**SQLE, Squalene monooxygenase, Sus scrofa**

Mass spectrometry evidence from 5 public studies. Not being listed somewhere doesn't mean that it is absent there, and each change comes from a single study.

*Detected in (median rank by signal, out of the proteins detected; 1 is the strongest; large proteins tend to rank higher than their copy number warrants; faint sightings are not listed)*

- anterior pituitary cells: rank 790 of 6400 (1 study)
- pancreatic ductal organoids: rank 3100 of 8300 (1 study)
- cecum: rank 2100 of 3500 (1 study)
- lung: rank 3600 of 6100 (1 study)
- liver: rank 3600 of 5600 (1 study)